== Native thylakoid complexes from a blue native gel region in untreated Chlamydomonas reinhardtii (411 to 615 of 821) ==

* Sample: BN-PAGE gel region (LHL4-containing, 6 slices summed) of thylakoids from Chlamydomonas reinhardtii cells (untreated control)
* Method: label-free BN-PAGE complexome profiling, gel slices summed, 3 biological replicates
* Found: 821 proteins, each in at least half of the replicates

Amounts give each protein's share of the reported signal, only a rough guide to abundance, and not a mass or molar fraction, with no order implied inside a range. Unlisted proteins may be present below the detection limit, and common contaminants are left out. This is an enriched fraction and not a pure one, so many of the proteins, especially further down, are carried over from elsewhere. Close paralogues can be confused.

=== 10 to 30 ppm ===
* A0A1Q2XCW7 – Succinate dehydrogenase [ubiquinone] cytochrome b small subunit
* CHLREDRAFT_32523 – Acyl-lipid (7-3)-desaturase, chloroplastic [I2CYZ4]
* CHLRE_01g000150v5 – Zinc-nutrition responsive transporter [A0A2K3E4M7]
* CHLRE_01g002300v5 – Peptidyl-prolyl cis-trans isomerase [A8JD64]
* CHLRE_01g011100v5 – Terpene cyclase/mutase family member [A0A2K3E5E9]
* CHLRE_01g020350v5 – Uncharacterized protein [A8HPU2]
* CHLRE_01g020918v5 – Peptidase M16C associated domain-containing protein [A0A2K3E651]
* CHLRE_01g048950v5 – Uridine 5'-monophosphate synthase [A0A2K3E7W9]
* CHLRE_01g049350v5 – Peptidase M50 domain-containing protein [A0A2K3E7X7]
* CHLRE_01g049600v5 – CGL160/ATPI domain-containing protein [A0A2K3E7Y5]
* CHLRE_02g075400v5 – Uncharacterized protein [A0A2K3E057]
* CHLRE_02g092350v5 – Uncharacterized protein [A8I9D0]
* CHLRE_02g095111v5 – PA domain-containing protein [A0A2K3E1T7]
* CHLRE_02g107550v5 – Uncharacterized protein [A8I3U7]
* CHLRE_02g141100v5 – Uncharacterized protein [A8J0N1]
* CHLRE_02g147900v5 – Pyruvate kinase [A0A2K3E3L1]
* CHLRE_03g144064v5 – PDZ domain-containing protein [A0A2K3DV29]
* CHLRE_03g154600v5 – TPM_phosphatase domain-containing protein [A0A2K3DVX2]
* CHLRE_03g154950v5 – Uncharacterized protein [A8J7L6]
* CHLRE_03g167400v5 – Uncharacterized protein [A0A2K3DWT8]
* CHLRE_03g170200v5 – C2 domain-containing protein [A0A2K3DX09]
* CHLRE_03g171050v5 – Beta-glucosidase [A0A2K3DX29]
* CHLRE_03g181250v5 – NAD(P)-binding domain-containing protein [A0A2K3DXT0]
* CHLRE_03g206600v5 – dihydroxy-acid dehydratase [A8IX80]
* CHLRE_04g217933v5 – Uncharacterized protein [A0A2K3DTG8]
* CHLRE_04g218150v5 – protein-serine/threonine phosphatase [A0A2K3DU16]
* CHLRE_04g228450v5 – Integral membrane protein [A0A2K3DUS2]
* CHLRE_04g231026v5 – Chromo domain-containing protein [A0A2K3DUY9]
* CHLRE_05g245900v5 – Branched-chain-amino-acid aminotransferase [A0A2K3DS60]
* CHLRE_06g252892v5 – EGF-like domain-containing protein [A0A2K3DM33]
* CHLRE_06g269801v5 – Protein kinase domain-containing protein [A0A2K3DN84]
* CHLRE_06g278183v5 – Glutaredoxin domain-containing protein [A8J916]
* CHLRE_06g279500v5 – Uncharacterized protein [A8J1Y5]
* CHLRE_06g286250v5 – Mitochondrial carrier protein [A0A2K3DQ02]
* CHLRE_06g286300v5 – Methyltransferase domain-containing protein [A0A2K3DQ47]
* CHLRE_06g293950v5 – Serine hydroxymethyltransferase [A0A2K3DQH9]
* CHLRE_06g294950v5 – Uncharacterized protein [A0A2K3DQI2]
* CHLRE_06g295400v5 – Mitochondrial carrier protein [A0A2K3DQJ3]
* CHLRE_06g302700v5 – Uncharacterized protein [A0A2K3DR45]
* CHLRE_06g308950v5 – Reticulon-like protein [A0A2K3DRI8]
* CHLRE_07g313122v5 – Peptidase S9 prolyl oligopeptidase catalytic domain-containing protein [A0A2K3DII0]
* CHLRE_07g313250v5 – ABC transporter domain-containing protein [A0A2K3DIH7]
* CHLRE_07g329000v5 – Uncharacterized protein [A8IHE9]
* CHLRE_07g350750v5 – Ubiquinol oxidase [A0A2K3DLA1]
* CHLRE_08g361850v5 – Uncharacterized protein [A0A2K3DGL4]
* CHLRE_08g365632v5 – PPM-type phosphatase domain-containing protein [A0A2K3DGU8]
* CHLRE_08g370650v5 – Glucosamine/galactosamine-6-phosphate isomerase domain-containing protein [A0A2K3DH97]
* CHLRE_08g384650v5 – Uncharacterized protein [A0A2K3DIB6]
* CHLRE_09g386400v5 – Ubiquitin-activating enzyme E1 C-terminal domain-containing protein [A8J1C1]
* CHLRE_09g390763v5 – Uncharacterized protein [A8J195]
* CHLRE_09g394850v5 – Plastidal glycolate/glycerate translocator 1, chloroplastic [A0A2K3DD95]
* CHLRE_09g399150v5 – Uncharacterized protein [A0A2K3DCY7]
* CHLRE_09g401886v5 – L-ascorbate peroxidase [A0A2K3DF40]
* CHLRE_09g404000v5 – Thylakoid lumenal protein [A0A2K3DCL9]
* CHLRE_10g418450v5 – Uncharacterized protein [A0A2K3D902]
* CHLRE_10g430000v5 – Meckel syndrome type 1 protein [A0A2K3D9T6]
* CHLRE_11g467612v5 – Arsenite methyltransferase [A0A2K3D7F7]
* CHLRE_11g468750v5 – DUF1499 domain-containing protein [A8JC47]
* CHLRE_11g474900v5 – Uncharacterized protein [A0A2K3D8A3]
* CHLRE_12g500150v5 – Aldehyde dehydrogenase domain-containing protein [A0A2K3D399]
* CHLRE_12g503500v5 – Golgi apparatus protein 1 [A0A2K3D338]
* CHLRE_12g517000v5 – Protein kinase domain-containing protein [A0A2K3D3T4]
* CHLRE_12g519100v5 – acetyl-CoA carboxytransferase [A8J646]
* CHLRE_12g525150v5 – Uncharacterized protein [A0A2K3D4C3]
* CHLRE_12g530850v5 – Uncharacterized protein [A0A2K3D4T2]
* CHLRE_12g551900v5 – Protein FAM136A [A8IYJ5]
* CHLRE_12g553678v5 – Uncharacterized protein [A0A2K3D738]
* CHLRE_12g554103v5 – Uncharacterized protein [A0A2K3D747]
* CHLRE_12g556250v5 – Uncharacterized protein [A8IYS5]
* CHLRE_12g557600v5 – adenylate kinase [A0A2K3D5Q3]
* CHLRE_13g584901v5 – Meckelin [A0A2K3D0R2]
* CHLRE_16g655150v5 – Pentapeptide repeat-containing protein [A0A2K3CT48]
* CHLRE_16g663200v5 – cGMP-dependent protein kinase [A0A2K3CTP9]
* CHLRE_16g665364v5 – Gliding motility related CaM kinase [Q6V8K6]
* CHLRE_16g666334v5 – galactinol--sucrose galactosyltransferase [A0A2K3CTW5]
* CHLRE_16g690300v5 – PDZ domain-containing protein [A0A2K3CU76]
* CHLRE_16g691150v5 – Pyrrolo-quinoline quinone repeat domain-containing protein [A0A2K3CSJ0]
* CHLRE_16g695800v5 – CBM20 domain-containing protein [A0A2K3CSA1]
* CHLRE_17g712900v5 – Uncharacterized protein [A8JDF0]
* CHLRE_17g725350v5 – Glucosidase 2 subunit beta [A0A2K3CQK9]
* CHLRE_17g733250v5 – peptidylprolyl isomerase [A8JC71]
* CHLRE_17g734900v5 – Carboxypeptidase Taq [A0A2K3CRB5]
* CHLRE_17g745697v5 – Protein ENHANCED DISEASE RESISTANCE 2 C-terminal domain-containing protein [A0A2K3CS36]
* CHLRE_19g750247v5 – NnrU domain-containing protein [A0A2K3CNC7]
* CTR1 – Transmembrane copper transporter CTR1 [Q4U0V9]
* EZY10 – Adrenodoxin reductase [A2PZC1]
* HSP90B – Heat shock protein 90B [A0A220IUF1]
* HST – Homogentisate solanesyltransferase, chloroplastic [A1JHN0]
* PDAT1 – Phospholipid:diacylglycerol transferase [H6V961]
* PHOT – Phototropin [Q8LPD9]
* PSY – 15-cis-phytoene synthase [Q6J214]
* Q42694 – RuBisCO large subunit-binding protein subunit alpha, chloroplastic
* shmt – Serine hydroxymethyltransferase [Q8W4V3]
* SLT3 – Probable sodium/sulfate cotransporter 3 [A8IHV3]
* TRXH – Thioredoxin H-type [P80028]

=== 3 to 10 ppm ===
* A1E5M5 – Omega-3 fatty acid desaturase
* CHLRE_01g007600v5 – Chalcone-flavonone isomerase family protein [A0A2K3E5A4]
* CHLRE_01g012500v5 – PRA1 family protein [A0A2K3E5J8]
* CHLRE_01g016514v5 – Dihydrolipoyl dehydrogenase [A0A2K3E5S1]
* CHLRE_01g024350v5 – Transmembrane 9 superfamily member [A8HQ21]
* CHLRE_01g028250v5 – Serine aminopeptidase S33 domain-containing protein [A8HQA9]
* CHLRE_01g029750v5 – adenylate kinase [A0A2K3E6L7]
* CHLRE_01g036850v5 – Proline dehydrogenase [A0A2K3E796]
* CHLRE_01g039150v5 – Protein TIC 20 [A0A2K3E791]
* CHLRE_01g044400v5 – Uncharacterized protein [A8HMW1]
* CHLRE_01g044800v5 – formate C-acetyltransferase [A0A2K3E7P1]
* CHLRE_01g047550v5 – Uncharacterized protein [A8HN42]
* CHLRE_01g051300v5 – Peptidase_M43 domain-containing protein [A0A2K3E848]
* CHLRE_02g074650v5 – ACB domain-containing protein [A0A2K3E021]
* CHLRE_02g074950v5 – PhoD-like phosphatase domain-containing protein [A0A2K3E031]
* CHLRE_02g077550v5 – Pherophorin domain-containing protein [A8IA98]
* CHLRE_02g080700v5 – Uncharacterized protein [A8I7T8]
* CHLRE_02g097000v5 – Amidohydrolase-related domain-containing protein [A0A2K3E1X8]
* CHLRE_02g110750v5 – Chlorophyll a-b binding protein, chloroplastic [A0A2K3E2Y8]
* CHLRE_02g142687v5 – ADP-ribosylation factor [A8IL29]
* CHLRE_03g144184v5 – Uncharacterized protein [A0A2K3DV25]
* CHLRE_03g144627v5 – Cystathionine gamma-synthase [A8J355]
* CHLRE_03g145427v5 – Protein-S-isoprenylcysteine O-methyltransferase [A0A2K3DVA4]
* CHLRE_03g146527v5 – glutamate-5-semialdehyde dehydrogenase [A0A2K3DVH9]
* CHLRE_03g170150v5 – C2 domain-containing protein [A0A2K3DX01]
* CHLRE_03g174300v5 – Uncharacterized protein [A8IE74]
* CHLRE_03g176400v5 – Protein kinase domain-containing protein [A0A2K3DXF0]
* CHLRE_03g177350v5 – Uncharacterized protein [A8IDT3]
* CHLRE_03g184700v5 – Peptidase C14 caspase domain-containing protein [A0A2K3DXY9]
* CHLRE_03g188650v5 – Plastid lipid-associated protein/fibrillin conserved domain-containing protein [A0A2K3DY62]
* CHLRE_03g193850v5 – Succinate--CoA ligase [A8IWJ8]
* CHLRE_03g196900v5 – Uncharacterized protein [A8IWT7]
* CHLRE_04g215400v5 – Protein kinase domain-containing protein [A0A2K3DTS6]
* CHLRE_04g217910v5 – Uncharacterized protein [A8JEQ7]
* CHLRE_04g221250v5 – Uncharacterized protein [A0A2K3DU99]
* CHLRE_05g241655v5 – PDZ domain-containing protein [A0A2K3DSJ9]
* CHLRE_06g250902v5 – methionine synthase [A0A2K3DLZ7]
* CHLRE_06g257850v5 – Protein phosphatase [A0A2K3DMI8]
* CHLRE_06g275100v5 – RRM domain-containing protein [A0A2K3DNK6]
* CHLRE_06g277100v5 – Saccharopine dehydrogenase NADP binding domain-containing protein [A0A2K3DNQ6]
* CHLRE_06g278103v5 – DOMON domain-containing protein [A0A2K3DNU6]
* CHLRE_06g278104v5 – TPR_REGION domain-containing protein [A0A2K3DNW8]
* CHLRE_06g279850v5 – NAD(P)-binding domain-containing protein [A0A2K3DPM9]
* CHLRE_06g284100v5 – Rh protein [Q94CJ2]
* CHLRE_06g284600v5 – Uncharacterized protein [A8J276]
* CHLRE_06g292400v5 – SnoaL-like domain-containing protein [A8JFN5]
* CHLRE_06g292500v5 – PPIase cyclophilin-type domain-containing protein [A0A2K3DQD9]
* CHLRE_06g304400v5 – SOUL heme-binding protein [A0A2K3DR68]
* CHLRE_07g319100v5 – Prostaglandin E synthase 2 [A0A2K3DIW8]
* CHLRE_07g328075v5 – Uncharacterized protein [A0A2K3DJN7]
* CHLRE_07g339150v5 – Uncharacterized protein [A8ITH8]
* CHLRE_07g341100v5 – Uncharacterized protein [A0A2K3DKN1]
* CHLRE_08g362750v5 – Endonuclease [A0A2K3DGL6]
* CHLRE_08g364800v5 – phosphoribosylformylglycinamidine synthase [A8J3Y6]
* CHLRE_08g368400v5 – Thioredoxin-disulfide reductase [A0A2K3DH08]
* CHLRE_08g369600v5 – Protein DETOXIFICATION [A0A2K3DH73]
* CHLRE_09g387726v5 – Aspartate aminotransferase [A8J129]
* CHLRE_09g390615v5 – Fungal lipase-like domain-containing protein [A0A2K3DE56]
* CHLRE_09g398700v5 – Cyclopropane-fatty-acyl-phospholipid synthase [A0A2K3DCZ6]
* CHLRE_09g402775v5 – SPX domain-containing protein [A0A2K3DF66]
* CHLRE_09g417150v5 – Catalase [A8J537]
* CHLRE_10g422600v5 – NADH dehydrogenase [ubiquinone] flavoprotein 1, mitochondrial [A8ICJ1]
* CHLRE_10g439600v5 – Protein ROOT HAIR DEFECTIVE 3 homolog [A0A2K3DAF4]
* CHLRE_10g443100v5 – SET domain-containing protein [A0A2K3DAL9]
* CHLRE_10g444750v5 – Uncharacterized protein [A0A2K3DAS4]
* CHLRE_11g467590v5 – Uncharacterized protein [A0A2K3D7D2]
* CHLRE_11g469150v5 – Uncharacterized protein [A8JC54]
* CHLRE_11g477300v5 – TOG domain-containing protein [A0A2K3D8G0]
* CHLRE_11g478528v5 – Uncharacterized protein [A0A2K3D8J5]
* CHLRE_12g495050v5 – Uncharacterized protein [A0A2K3D1Z5]
* CHLRE_12g503650v5 – Methyltransferase type 11 domain-containing protein [A8IJL8]
* CHLRE_12g507400v5 – Long-chain-fatty-acid--CoA ligase [A0A2K3D2U0]
* CHLRE_12g508000v5 – STI1 domain-containing protein [A0A2K3D2S0]
* CHLRE_12g520500v5 – 60S acidic ribosomal protein P0 [A8J5Z0]
* CHLRE_12g528000v5 – CBS domain-containing protein [A8J5B8]
* CHLRE_12g533950v5 – Cobalt transport protein [A0A2K3D508]
* CHLRE_12g534800v5 – Glycine cleavage system P protein [A8IVM9]
* CHLRE_12g546500v5 – Cytochrome b561 domain-containing protein [A0A2K3D6I2]
* CHLRE_12g552200v5 – Alpha-1,4 glucan phosphorylase [A8IYK1]
* CHLRE_13g562526v5 – Uncharacterized protein [A0A2K3CZ05]
* CHLRE_13g562750v5 – Uncharacterized protein [A0A2K3CZ18]
* CHLRE_13g567600v5 – Uncharacterized protein [A8HRZ4]
* CHLRE_13g569250v5 – DUF3054 domain-containing protein [A0A2K3CZI4]
* CHLRE_13g581400v5 – ADP,ATP carrier protein [A0A2K3D0D7]
* CHLRE_14g608800v5 – Chlorophyll(Ide) b reductase [A0A2K3CX48]
* CHLRE_14g611950v5 – Uncharacterized protein [A0A2K3CXA5]
* CHLRE_14g625450v5 – MPBQ/MBSQ family SAM-binding methyltransferase profile domain-containing protein [A0A2K3CYA6]
* CHLRE_16g659350v5 – Uncharacterized protein [A8J8L3]
* CHLRE_16g659700v5 – Uncharacterized protein [A0A2K3CTI5]
* CHLRE_16g659950v5 – Uncharacterized protein [A8J8M5]
* CHLRE_16g662250v5 – VPS10 domain-containing protein [A0A2K3CTL8]
* CHLRE_16g675958v5 – Transmembrane 9 superfamily member [A0A2K3CTZ8]
* CHLRE_16g678000v5 – Uncharacterized protein [A0A2K3CV95]
* CHLRE_16g683750v5 – Uncharacterized protein [A8IS66]
* CHLRE_16g685400v5 – Uncharacterized protein [A8ISA5]
* CHLRE_16g691000v5 – Elongation factor P [A0A2K3CSJ6]
* CHLRE_16g691450v5 – Uncharacterized protein [A0A2K3CSK3]
* CHLRE_17g718600v5 – Serine aminopeptidase S33 domain-containing protein [A0A2K3CQ50]
* CHLRE_17g723250v5 – Uncharacterized protein [A0A2K3CQG3]
* CHLRE_18g750047v5 – Uncharacterized protein [A0A2K3CNK7]
* CHLRE_24g755497v5 – Uncharacterized protein [A0A2K3CN34]
* CHLRE_43g760497v5 – Clp R domain-containing protein [A0A2K3CMT5]
* CPKG1 – cGMP-dependent protein kinase [Q695H0]
* FTR1 – Iron transporter Ftr1 [Q8LL16]
* H4-I – Histone H4 [P50566]
* METM – S-adenosylmethionine synthase [A8HYU5]
* PSBS1 – Photosystem II protein PSBS1 [A8HPM2]
* SEC61B – Protein transport protein Sec61 subunit beta [A8I6P9]
* STT7 – Serine/threonine-protein kinase stt7, chloroplastic [Q84V18]
* TIM – Chloroplast triosephosphate isomerase [Q5S7Y5]